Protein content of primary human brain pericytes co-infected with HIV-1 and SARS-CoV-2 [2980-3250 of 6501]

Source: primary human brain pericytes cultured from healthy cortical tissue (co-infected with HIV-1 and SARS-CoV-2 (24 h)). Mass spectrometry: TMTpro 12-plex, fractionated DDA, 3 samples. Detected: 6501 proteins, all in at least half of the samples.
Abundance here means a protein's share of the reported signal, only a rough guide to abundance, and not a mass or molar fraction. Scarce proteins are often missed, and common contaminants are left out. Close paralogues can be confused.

- COG2 Conserved oligomeric Golgi complex subunit 2 — 41 ppm
- DOCK5 Dedicator of cytokinesis protein 5 — 41 ppm
- OCRL Inositol polyphosphate 5-phosphatase OCRL — 41 ppm
- TMEM263 Transmembrane protein 263 — 41 ppm
- DAPK3 Death-associated protein kinase 3 — 41 ppm
- KIF3C Kinesin-like protein KIF3C — 41 ppm
- DGKA Diacylglycerol kinase alpha — 41 ppm
- CUL3 Cullin-3 — 41 ppm
- RABEP1 Rab GTPase-binding effector protein 1 — 41 ppm
- RBM22 Pre-mRNA-splicing factor RBM22 — 41 ppm
- SNX4 Sorting nexin-4 — 41 ppm
- ACYP1 Acylphosphatase-1 — 41 ppm
- H1-1 Histone H1.1 — 41 ppm
- HDHD2 Haloacid dehalogenase-like hydrolase domain-containing protein 2 — 41 ppm
- RIF1 Telomere-associated protein RIF1 — 40 ppm
- WRNIP1 ATPase WRNIP1 — 40 ppm
- AKT1 RAC-alpha serine/threonine-protein kinase — 40 ppm
- OSBPL8 Oxysterol-binding protein-related protein 8 — 40 ppm
- BBX HMG box transcription factor BBX — 40 ppm
- TUBGCP3 Gamma-tubulin complex component 3 — 40 ppm
- SNX17 Sorting nexin-17 — 40 ppm
- PTK2 Focal adhesion kinase 1 — 40 ppm
- VTI1A Vesicle transport through interaction with t-SNAREs homolog 1A — 40 ppm
- SRP19 Signal recognition particle 19 kDa protein — 40 ppm
- MT-ATP8 ATP synthase F(0) complex subunit 8 — 40 ppm
- PRPSAP2 Phosphoribosyl pyrophosphate synthase-associated protein 2 — 40 ppm
- MRPL41 Large ribosomal subunit protein mL41 — 40 ppm
- RAB11B Ras-related protein Rab-11B — 40 ppm
- H3-3A Histone H3.3 — 40 ppm
- PREPL Prolyl endopeptidase-like — 40 ppm
- DRAP1 Dr1-associated corepressor — 40 ppm
- SNAP23 Synaptosomal-associated protein 23 — 40 ppm
- ATAD3B ATPase family AAA domain-containing protein 3B — 40 ppm
- GNPDA2 Glucosamine-6-phosphate deaminase 2 — 40 ppm
- ABHD11 sn-1-specific diacylglycerol lipase ABHD11 — 40 ppm
- LYN Tyrosine-protein kinase Lyn — 40 ppm
- PPM1F Protein phosphatase 1F — 40 ppm
- PPIL4 Peptidyl-prolyl cis-trans isomerase-like 4 — 40 ppm
- BCKDK Branched-chain alpha-ketoacid dehydrogenase kinase — 40 ppm
- PLCD1 1-phosphatidylinositol 4,5-bisphosphate phosphodiesterase delta-1 — 40 ppm
- LSG1 Large subunit GTPase 1 homolog — 40 ppm
- SYTL4 Synaptotagmin-like protein 4 — 40 ppm
- CDC42BPA Serine/threonine-protein kinase MRCK alpha — 40 ppm
- MAPKAPK2 MAP kinase-activated protein kinase 2 — 40 ppm
- LIMD1 LIM domain-containing protein 1 — 40 ppm
- MOB4 MOB-like protein phocein — 40 ppm
- EXOC6B Exocyst complex component 6B — 40 ppm
- PNISR Arginine/serine-rich protein PNISR — 40 ppm
- TOR1A Torsin-1A — 39 ppm
- EOGT EGF domain-specific O-linked N-acetylglucosamine transferase — 39 ppm
- ASCC2 Activating signal cointegrator 1 complex subunit 2 — 39 ppm
- SLC35B2 Adenosine 3'-phospho 5'-phosphosulfate transporter 1 — 39 ppm
- RHOT2 Mitochondrial Rho GTPase 2 — 39 ppm
- MGAT2 Alpha-1,6-mannosyl-glycoprotein 2-beta-N-acetylglucosaminyltransferase — 39 ppm
- TMA16 Translation machinery-associated protein 16 — 39 ppm
- RBM4 RNA-binding protein 4 — 39 ppm
- STRN3 Striatin-3 — 39 ppm
- GGPS1 Geranylgeranyl pyrophosphate synthase — 39 ppm
- NCOR2 Nuclear receptor corepressor 2 — 39 ppm
- JAK1 Tyrosine-protein kinase JAK1 — 39 ppm
- FRMD8 FERM domain-containing protein 8 — 39 ppm
- PSPH Phosphoserine phosphatase — 39 ppm
- UQCR10 Cytochrome b-c1 complex subunit 9 — 39 ppm
- TMEM11 Transmembrane protein 11, mitochondrial — 39 ppm
- ZW10 Centromere/kinetochore protein zw10 homolog — 39 ppm
- NCOA5 Nuclear receptor coactivator 5 — 39 ppm
- SNX8 Sorting nexin-8 — 39 ppm
- IRGQ Immunity-related GTPase family Q protein — 39 ppm
- SYMPK Symplekin — 39 ppm
- ITPR1 Inositol 1,4,5-trisphosphate-gated calcium channel ITPR1 — 39 ppm
- EMC8 ER membrane protein complex subunit 8 — 39 ppm
- TMEM33 Transmembrane protein 33 — 39 ppm
- WDR77 Methylosome protein WDR77 — 38 ppm
- STAM2 Signal transducing adapter molecule 2 — 38 ppm
- AKT1S1 Proline-rich AKT1 substrate 1 — 38 ppm
- PAWR PRKC apoptosis WT1 regulator protein — 38 ppm
- GCC1 GRIP and coiled-coil domain-containing protein 1 — 38 ppm
- COQ9 Ubiquinone biosynthesis protein COQ9, mitochondrial — 38 ppm
- ANAPC7 Anaphase-promoting complex subunit 7 — 38 ppm
- DUSP3 Dual specificity protein phosphatase 3 — 38 ppm
- MFN1 Mitofusin-1 — 38 ppm
- STING1 Stimulator of interferon genes protein — 38 ppm
- NUDT16 U8 snoRNA-decapping enzyme — 38 ppm
- ACADM Medium-chain specific acyl-CoA dehydrogenase, mitochondrial — 38 ppm
- MORF4L2 Mortality factor 4-like protein 2 — 38 ppm
- GYS1 Glycogen [starch] synthase, muscle — 38 ppm
- ZCCHC8 Zinc finger CCHC domain-containing protein 8 — 38 ppm
- SMARCB1 SWI/SNF-related matrix-associated actin-dependent regulator of chromatin subfamily B member 1 — 38 ppm
- LUC7L Putative RNA-binding protein Luc7-like 1 — 38 ppm
- POLDIP2 Polymerase delta-interacting protein 2 — 38 ppm
- NIP7 60S ribosome subunit biogenesis protein NIP7 homolog — 38 ppm
- IGFBP4 Insulin-like growth factor-binding protein 4 — 38 ppm
- OSBPL9 Oxysterol-binding protein-related protein 9 — 38 ppm
- ANO10 Anoctamin-10 — 38 ppm
- RBBP5 Retinoblastoma-binding protein 5 — 38 ppm
- ARL6IP4 ADP-ribosylation factor-like protein 6-interacting protein 4 — 38 ppm
- ZFAND1 AN1-type zinc finger protein 1 — 38 ppm
- MRPL22 Large ribosomal subunit protein uL22m — 38 ppm
- EFNB2 Ephrin-B2 — 38 ppm
- ARHGEF12 Rho guanine nucleotide exchange factor 12 — 38 ppm
- DENND4C DENN domain-containing protein 4C — 37 ppm
- SPRYD4 SPRY domain-containing protein 4 — 37 ppm
- TXNDC9 Thioredoxin domain-containing protein 9 — 37 ppm
- RMDN2 Regulator of microtubule dynamics protein 2 — 37 ppm
- CIAO1 Probable cytosolic iron-sulfur protein assembly protein CIAO1 — 37 ppm
- GNAQ Guanine nucleotide-binding protein G(q) subunit alpha — 37 ppm
- JUNB Transcription factor JunB — 37 ppm
- RSRC2 Arginine/serine-rich coiled-coil protein 2 — 37 ppm
- CD82 CD82 antigen — 37 ppm
- RRP15 RRP15-like protein — 37 ppm
- KPNA4 Importin subunit alpha-3 — 37 ppm
- CD2BP2 CD2 antigen cytoplasmic tail-binding protein 2 — 37 ppm
- SLC9A1 Sodium/hydrogen exchanger 1 — 37 ppm
- CCDC43 Coiled-coil domain-containing protein 43 — 37 ppm
- STX16 Syntaxin-16 — 37 ppm
- ODR4 Protein odr-4 homolog — 37 ppm
- MCRIP1 Mapk-regulated corepressor-interacting protein 1 — 37 ppm
- FLAD1 FAD synthase — 37 ppm
- OTULIN Ubiquitin thioesterase otulin — 37 ppm
- LDLR Low-density lipoprotein receptor — 37 ppm
- GSDME Gasdermin-E — 37 ppm
- VPS25 Vacuolar protein-sorting-associated protein 25 — 37 ppm
- CKB Creatine kinase B-type — 37 ppm
- SNF8 Vacuolar-sorting protein SNF8 — 37 ppm
- MRPL23 Large ribosomal subunit protein uL23m — 37 ppm
- LPCAT3 Lysophospholipid acyltransferase 5 — 37 ppm
- MTX3 Metaxin-3 — 37 ppm
- VAC14 Protein VAC14 homolog — 37 ppm
- THOC5 THO complex subunit 5 — 37 ppm
- NMD3 60S ribosomal export protein NMD3 — 37 ppm
- CWC22 Pre-mRNA-splicing factor CWC22 homolog — 37 ppm
- ARHGAP5 Rho GTPase-activating protein 5 — 37 ppm
- NDUFA5 NADH dehydrogenase [ubiquinone] 1 alpha subcomplex subunit 5 — 37 ppm
- PPIE Peptidyl-prolyl cis-trans isomerase E — 37 ppm
- ITGA7 Integrin alpha-7 — 36 ppm
- SETDB1 Histone-lysine N-methyltransferase SETDB1 — 36 ppm
- CCDC134 Coiled-coil domain-containing protein 134 — 36 ppm
- PPP6R2 Serine/threonine-protein phosphatase 6 regulatory subunit 2 — 36 ppm
- SCARB1 Scavenger receptor class B member 1 — 36 ppm
- TBC1D2 TBC1 domain family member 2A — 36 ppm
- ZNFX1 NFX1-type zinc finger-containing protein 1 — 36 ppm
- DNAAF5 Dynein axonemal assembly factor 5 — 36 ppm
- BCL10 B-cell lymphoma/leukemia 10 — 36 ppm
- TCIRG1 V-type proton ATPase 116 kDa subunit a 3 — 36 ppm
- WARS2 Tryptophan--tRNA ligase, mitochondrial — 36 ppm
- AGTRAP Type-1 angiotensin II receptor-associated protein — 36 ppm
- SPCS3 Signal peptidase complex subunit 3 — 36 ppm
- AIDA Axin interactor, dorsalization-associated protein — 36 ppm
- CSTF2T Cleavage stimulation factor subunit 2 tau variant — 36 ppm
- TOX4 TOX high mobility group box family member 4 — 36 ppm
- GNPAT Dihydroxyacetone phosphate acyltransferase — 36 ppm
- INTS4 Integrator complex subunit 4 — 36 ppm
- PKN1 Serine/threonine-protein kinase N1 — 36 ppm
- TIMP1 Metalloproteinase inhibitor 1 — 36 ppm
- SDSL Serine dehydratase-like — 36 ppm
- MICU1 Calcium uptake protein 1, mitochondrial — 36 ppm
- SCO2 Protein SCO2 homolog, mitochondrial — 36 ppm
- MRPL47 Large ribosomal subunit protein uL29m — 36 ppm
- TMEM106B Transmembrane protein 106B — 36 ppm
- RNF31 E3 ubiquitin-protein ligase RNF31 — 36 ppm
- UTP18 U3 small nucleolar RNA-associated protein 18 homolog — 36 ppm
- RHOT1 Mitochondrial Rho GTPase 1 — 36 ppm
- ATG16L1 Autophagy-related protein 16-1 — 36 ppm
- EMC2 ER membrane protein complex subunit 2 — 36 ppm
- ENOPH1 Enolase-phosphatase E1 — 36 ppm
- MMAA Methylmalonic aciduria type A protein, mitochondrial — 36 ppm
- AACS Acetoacetyl-CoA synthetase — 36 ppm
- STAG2 Cohesin subunit SA-2 — 36 ppm
- ANLN Anillin — 36 ppm
- P3H4 Endoplasmic reticulum protein SC65 — 36 ppm
- PTPRK Receptor-type tyrosine-protein phosphatase kappa — 35 ppm
- STAMBP STAM-binding protein — 35 ppm
- SYPL1 Synaptophysin-like protein 1 — 35 ppm
- ABCD1 ATP-binding cassette sub-family D member 1 — 35 ppm
- NCOA7 Nuclear receptor coactivator 7 — 35 ppm
- COG5 Conserved oligomeric Golgi complex subunit 5 — 35 ppm
- LMAN2L VIP36-like protein — 35 ppm
- GLT8D1 Glycosyltransferase 8 domain-containing protein 1 — 35 ppm
- NCDN Neurochondrin — 35 ppm
- RCL1 RNA 3'-terminal phosphate cyclase-like protein — 35 ppm
- GOLT1B Vesicle transport protein GOT1B — 35 ppm
- PYCR1 Pyrroline-5-carboxylate reductase 1, mitochondrial — 35 ppm
- ANKLE2 Ankyrin repeat and LEM domain-containing protein 2 — 35 ppm
- MAN1B1 Endoplasmic reticulum mannosyl-oligosaccharide 1,2-alpha-mannosidase — 35 ppm
- PPP2R5D Serine/threonine-protein phosphatase 2A 56 kDa regulatory subunit delta isoform — 35 ppm
- EDEM3 ER degradation-enhancing alpha-mannosidase-like protein 3 — 35 ppm
- ZNF598 E3 ubiquitin-protein ligase ZNF598 — 35 ppm
- EXOSC2 Exosome complex component RRP4 — 35 ppm
- ZC3H7A Zinc finger CCCH domain-containing protein 7A — 35 ppm
- PNO1 RNA-binding protein PNO1 — 35 ppm
- PAXBP1 PAX3- and PAX7-binding protein 1 — 35 ppm
- PIK3C2A Phosphatidylinositol 4-phosphate 3-kinase C2 domain-containing subunit alpha — 35 ppm
- NHP2 H/ACA ribonucleoprotein complex subunit 2 — 35 ppm
- SRA1 Steroid receptor RNA activator 1 — 35 ppm
- COX7C Cytochrome c oxidase subunit 7C, mitochondrial — 35 ppm
- CC2D1B Coiled-coil and C2 domain-containing protein 1B — 35 ppm
- GALNT1 Polypeptide N-acetylgalactosaminyltransferase 1 — 35 ppm
- YIPF5 Protein YIPF5 — 35 ppm
- GPATCH4 G patch domain-containing protein 4 — 35 ppm
- ATG5 Autophagy protein 5 — 35 ppm
- NUP188 Nucleoporin NUP188 — 35 ppm
- MYO5A Unconventional myosin-Va — 35 ppm
- BTN3A3 Butyrophilin subfamily 3 member A3 — 35 ppm
- TMEM30A Cell cycle control protein 50A — 35 ppm
- TMEM87A Transmembrane protein 87A — 35 ppm
- GPX4 Phospholipid hydroperoxide glutathione peroxidase GPX4 — 35 ppm
- SLC4A1AP Kanadaptin — 35 ppm
- SBF1 Myotubularin-related protein 5 — 35 ppm
- MBD2 Methyl-CpG-binding domain protein 2 — 35 ppm
- HMG20A High mobility group protein 20A — 35 ppm
- DDX56 Probable ATP-dependent RNA helicase DDX56 — 35 ppm
- PCBD2 Pterin-4-alpha-carbinolamine dehydratase 2 — 35 ppm
- SHARPIN Sharpin — 34 ppm
- TXLNG Gamma-taxilin — 34 ppm
- TRIO Triple functional domain protein — 34 ppm
- SIRPA Tyrosine-protein phosphatase non-receptor type substrate 1 — 34 ppm
- BID BH3-interacting domain death agonist — 34 ppm
- TP53 Cellular tumor antigen p53 — 34 ppm
- PSMF1 Proteasome inhibitor PI31 subunit — 34 ppm
- COL4A1 Collagen alpha-1(IV) chain — 34 ppm
- PXDN Peroxidasin homolog — 34 ppm
- KCTD3 BTB/POZ domain-containing protein KCTD3 — 34 ppm
- TRAM2 Translocating chain-associated membrane protein 2 — 34 ppm
- HACL1 2-hydroxyacyl-CoA lyase 1 — 34 ppm
- CHMP6 Charged multivesicular body protein 6 — 34 ppm
- VCPIP1 Deubiquitinating protein VCPIP1 — 34 ppm
- SMNDC1 Survival of motor neuron-related-splicing factor 30 — 34 ppm
- CHMP4A Charged multivesicular body protein 4a — 34 ppm
- CGGBP1 CGG triplet repeat-binding protein 1 — 34 ppm
- CERT1 Ceramide transfer protein — 34 ppm
- LEO1 RNA polymerase-associated protein LEO1 — 34 ppm
- ZNF512 Zinc finger protein 512 — 34 ppm
- MAD2L1 Mitotic spindle assembly checkpoint protein MAD2A — 34 ppm
- QSOX2 Sulfhydryl oxidase 2 — 34 ppm
- CHLSN Protein cholesin — 34 ppm
- PIK3C3 Phosphatidylinositol 3-kinase catalytic subunit type 3 — 34 ppm
- GDAP1 Ganglioside-induced differentiation-associated protein 1 — 34 ppm
- UBE2A Ubiquitin-conjugating enzyme E2 A — 34 ppm
- SLAIN2 SLAIN motif-containing protein 2 — 34 ppm
- VPS41 Vacuolar protein sorting-associated protein 41 homolog — 34 ppm
- TMX2 Thioredoxin-related transmembrane protein 2 — 34 ppm
- SMARCD2 SWI/SNF-related matrix-associated actin-dependent regulator of chromatin subfamily D member 2 — 34 ppm
- DHTKD1 2-oxoadipate dehydrogenase complex component E1 — 34 ppm
- MRPL21 Large ribosomal subunit protein bL21m — 34 ppm
- COMMD2 COMM domain-containing protein 2 — 34 ppm
- INTS13 Integrator complex subunit 13 — 34 ppm
- LYZ Lysozyme C — 34 ppm
- BRD8 Bromodomain-containing protein 8 — 34 ppm
- MSRA Mitochondrial peptide methionine sulfoxide reductase — 34 ppm
- SPIN1 Spindlin-1 — 34 ppm
- COG3 Conserved oligomeric Golgi complex subunit 3 — 34 ppm
- KIFBP KIF-binding protein — 34 ppm
- NAXD ATP-dependent (S)-NAD(P)H-hydrate dehydratase — 34 ppm
- ARMC10 Armadillo repeat-containing protein 10 — 33 ppm
- MIER1 Mesoderm induction early response protein 1 — 33 ppm
- PRPF38B Pre-mRNA-splicing factor 38B — 33 ppm
- PGGT1B Geranylgeranyl transferase type-1 subunit beta — 33 ppm
- GPR108 Protein GPR108 — 33 ppm
- CFAP298 Cilia- and flagella-associated protein 298 — 33 ppm
- MGME1 Mitochondrial genome maintenance exonuclease 1 — 33 ppm
- PRPS1 Ribose-phosphate pyrophosphokinase 1 — 33 ppm
- MIEN1 Migration and invasion enhancer 1 — 33 ppm
- NMT2 Glycylpeptide N-tetradecanoyltransferase 2 — 33 ppm
- POLR2C DNA-directed RNA polymerase II subunit RPB3 — 33 ppm
- XAB2 Pre-mRNA-splicing factor SYF1 — 33 ppm
- DDX10 Probable ATP-dependent RNA helicase DDX10 — 33 ppm
- XPC DNA repair protein complementing XP-C cells — 33 ppm
- TUBG1 Tubulin gamma-1 chain — 33 ppm
- TUT7 Terminal uridylyltransferase 7 — 33 ppm
- SLC12A4 Solute carrier family 12 member 4 — 33 ppm
- CTBP2 C-terminal-binding protein 2 — 33 ppm